Title: Chlorocebus sabaeus HOMER3 WH1 domain-containing protein [A0A0D9QYW0]

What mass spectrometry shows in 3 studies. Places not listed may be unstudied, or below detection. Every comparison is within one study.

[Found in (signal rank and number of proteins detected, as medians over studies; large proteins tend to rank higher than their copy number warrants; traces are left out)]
COS-7 cells — no. 3400 of 7900 (1 study)
Vero E6 cells (Chlorocebus sabaeus with Severe acute respiratory syndrome coronavirus 2) — no. 2800 of 5200 (2 studies, 1900 to 3700)
Vero E6 cells — no. 2800 of 5100 (2 studies, 1900 to 3800)